BP1297 (Lipoate-protein ligase A) in Bordetella pertussis

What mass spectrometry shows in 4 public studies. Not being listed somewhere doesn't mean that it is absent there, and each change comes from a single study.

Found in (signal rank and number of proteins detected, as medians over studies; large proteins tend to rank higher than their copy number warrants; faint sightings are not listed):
  cultured cells  rank 830 of 1500 (3 studies, 690 to 920)

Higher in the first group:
  iron-depleted vs iron-replete medium, wild type — Bordetella pertussis Tohama I cultured in Steiner-Scholte medium — 2.1x (n=4)
  iron-depleted vs iron-replete medium, hfq mutant — Bordetella pertussis Tohama I cultured in Steiner-Scholte medium — 2.8x (n=4)